RAN guanine nucleotide release factor (RANGRF) in Chlorocebus sabaeus

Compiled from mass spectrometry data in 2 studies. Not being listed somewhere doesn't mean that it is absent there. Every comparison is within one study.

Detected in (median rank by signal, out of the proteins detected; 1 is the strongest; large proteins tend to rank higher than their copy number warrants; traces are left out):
• Vero E6 cells (Chlorocebus sabaeus with Severe acute respiratory syndrome coronavirus 2); no. 4000 of 6100 (1 study)
• Vero E6 cells; no. 4100 of 6100 (1 study)
• COS-7 cells; no. 5200 of 7900 (1 study)